**XP_020939457.1 – interleukin enhancer-binding factor 3 isoform X4 in Sus scrofa**

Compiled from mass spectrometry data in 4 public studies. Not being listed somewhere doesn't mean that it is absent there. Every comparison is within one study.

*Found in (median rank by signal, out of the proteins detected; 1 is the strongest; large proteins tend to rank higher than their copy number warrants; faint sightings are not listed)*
• heart — rank 350 of 1700 (1 study)
• mandibular alveolar bone — rank 190 of 400 (1 study)
• skeletal muscle (thigh) — rank 460 of 1700 (1 study)
• muscle satellite cells — rank 590 of 2700 (1 study)
• maxillary alveolar bone — rank 250 of 430 (1 study)
• skeletal muscle (upper arm) — rank 520 of 1600 (1 study)
• skeletal muscle — rank 630 of 1800 (2 studies, 440 to 820)

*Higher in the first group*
• DMD exon 52 deletion vs wild type, younger than 1 week [skeletal muscle of domestic pigs]: 1.8x (n=4)